Title: BAIAP2L1 – BAI1 associated protein 2 like 1, Sus scrofa

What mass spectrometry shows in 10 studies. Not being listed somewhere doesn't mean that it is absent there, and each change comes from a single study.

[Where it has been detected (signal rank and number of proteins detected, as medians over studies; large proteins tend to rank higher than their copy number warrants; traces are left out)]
- duodenum | no. 780 of 3500 (1 study)
- anterior pituitary cells | no. 1200 of 6400 (1 study)
- stomach pylorus | no. 960 of 3000 (1 study)
- jejunum | no. 1100 of 3500 (1 study)
- IPEC-J2 cells (Sus scrofa with Salmonella enterica) | no. 850 of 2100 (1 study)
- ileum | no. 1200 of 3300 (1 study)
- IPEC-J2 cells | no. 1000 of 2000 (1 study)
- pancreas | no. 2100 of 6500 (2 studies, 1600 to 2600)
- proximal colon | no. 1600 of 3500 (1 study)
- pancreatic ductal organoids | no. 2700 of 8300 (1 study)
- cecum | no. 1800 of 3500 (1 study)
- distal colon | no. 1800 of 3200 (1 study)
- stomach fundus | no. 1700 of 2400 (1 study)
- endometrium | no. 3000 of 5100 (1 study)
- liver | no. 3600 of 5600 (1 study)

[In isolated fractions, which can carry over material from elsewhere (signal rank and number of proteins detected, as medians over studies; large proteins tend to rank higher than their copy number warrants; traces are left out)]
- gastric parietal cells, tubulovesicles | no. 64 of 2400 (1 study)
- gastric parietal cells, stimulation-associated vesicles | no. 110 of 2400 (1 study)
- seminal plasma, extracellular vesicles | no. 320 of 1800 (1 study)